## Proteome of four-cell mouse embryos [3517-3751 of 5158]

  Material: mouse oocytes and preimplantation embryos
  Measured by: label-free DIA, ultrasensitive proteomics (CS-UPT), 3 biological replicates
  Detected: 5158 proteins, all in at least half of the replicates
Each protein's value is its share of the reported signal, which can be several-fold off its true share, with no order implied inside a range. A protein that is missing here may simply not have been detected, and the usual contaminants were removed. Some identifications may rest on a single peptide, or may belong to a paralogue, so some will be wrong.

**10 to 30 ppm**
  Acacb
  Acad8
  Actr5
  Agr3
  Ak3
  Akt1s1
  Amn1
  Anapc1
  Ano6
  Anp32e
  Ap2a2
  Arfgap1
  Asrgl1
  Atp9a
  Auh
  Axl
  Bcar1
  Birc6
  Bop1
  Btf3
  Btg4
  Btrc
  Casp8
  Cbx2
  Ccdc69
  Ccdc93
  Ccdc97
  Ccnk
  Ccnt1
  Ccnt2
  Cdc25c
  Cds2
  Ceacam2
  Clptm1l
  Coa3
  Col6a5
  Commd3
  Coq3
  Cotl1
  Cox6b2
  Crot
  Ctnnbl1
  Cyb5r1
  Cyth3
  Dbil5
  Dcaf1
  Ddx52
  Dennd1a
  Dhrs13
  Dhrs7b
  Dipk2a
  Dnaaf10
  Dym
  Elp1
  Enoph1
  Ensa
  Eny2
  Eral1
  Ercc3
  Espl1
  Ess2
  Exosc8
  Fam98b
  Fdft1
  Fdx1
  Flot2
  Gabpa
  Gdap1
  Gja4
  Glt8d1
  Gnb1
  Golm1
  Gorasp1
  Grsf1
  Gtf2b
  H1-0
  H1-4
  Hal
  Haus3
  Hbs1l
  Hdac2
  Hells
  Helq
  Hirip3
  Hk1
  Hyi
  Hyls1
  Igf2bp1
  Il1rap
  Inha
  Ints9
  Isoc2a
  Isy1
  Itfg1
  Iws1
  Jag1
  Katnal1
  Kif13a
  Kif20b
  Klhdc4
  Klhl18
  Lamb1
  Lpgat1
  Lrrfip1
  Ltbp1
  Lyar
  Macrod1
  Mapk14
  Marcksl1
  Mars2
  Mbtd1
  Med18
  Minpp1
  Mki67
  Mmaa
  Mospd2
  Mpi
  Mrpl15
  Mrpl22
  Mrpl3
  Mrpl4
  Mrpl47
  Mrpl55
  Mrps26
  Mrtfb
  Msto1
  Mta3
  Myo9b
  Nfyc
  Nkap
  Nol12
  Nol9
  Nsa2
  Nsdhl
  Nsrp1
  Nsun5
  Ntan1
  Nucks1
  Nudcd3
  Nufip1
  Optn
  Palm3
  Papss1
  Pdcd6
  Pet117
  Phc2
  Phf1
  Plekhg3
  Pno1
  Pold2
  Poldip3
  Polm
  Polr2l
  Ppp6r3
  Prkd1
  Prpf4
  Pspc1
  Pstpip2
  Pum1
  Pura
  Pus1
  Pwp2
  Q3U6N9 – UPF0488 protein C8orf33 homolog
  Rab3il1
  Rab5if
  Rabep1
  Rassf5
  Raver1
  Rbbp5
  Rbm5
  Rfc1
  Rfxap
  Rnls
  Rpf1
  Rps19bp1
  Rrn3
  Rrp15
  Rrs1
  Rspo2
  Rtf1
  Saraf
  Sdhc
  Sec61g
  Setdb1
  Slc26a2
  Slc35b3
  Slirp
  Slx9
  Smg1
  Smpdl3b
  Snrnp40
  Snu13
  Snx4
  Sord
  Spg21
  Stk3
  Stx4
  Stxbp3
  Suco
  Sufu
  Surf6
  Syf2
  Syne2
  Tada3
  Tbc1d10b
  Tdpoz5
  Tdrd1
  Tenm1
  Tesk2
  Tfap2c
  Timd2
  Tjap1
  Tmed2
  Tmem254
  Tmem42
  Tmub1
  Tmx3
  Tor1b
  Trappc10
  Trappc2
  Trmt10c
  Ttc39c
  Ube2c
  Ubp1
  Ufm1
  Uqcc5
  Vmp1
  Vps25
  Vrk1
  Wdr45
  Xab2
  Ypel5
  Zbtb11
  Zc3h12c
  Zfand2a